Rhodotorula toruloides RHTO_04843 – Zinc metalloprotease

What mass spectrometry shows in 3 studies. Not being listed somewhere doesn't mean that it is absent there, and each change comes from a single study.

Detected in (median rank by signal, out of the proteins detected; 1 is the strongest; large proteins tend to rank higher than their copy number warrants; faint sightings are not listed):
* cultured cells	rank 1400 of 2800 (3 studies, 780 to 1500)

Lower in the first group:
* Rhodotorula toruloides cells grown on xylose in batch bioreactors; 120 h stationary phase vs 48 h exponential phase: 1.6x (n=3)
* Rhodotorula toruloides cells grown on xylose in batch bioreactors; 168 h late stationary phase vs 48 h exponential phase: 1.9x (n=3)